Title: PRPF38B – Pre-mRNA-splicing factor 38B in Sus scrofa

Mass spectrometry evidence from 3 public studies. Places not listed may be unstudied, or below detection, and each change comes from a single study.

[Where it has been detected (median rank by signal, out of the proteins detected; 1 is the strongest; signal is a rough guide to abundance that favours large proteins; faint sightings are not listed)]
* granulosa cells: #2100 of 4300 (1 study)
* pancreas: #3700 of 6000 (1 study)
* lung: #4100 of 6100 (1 study)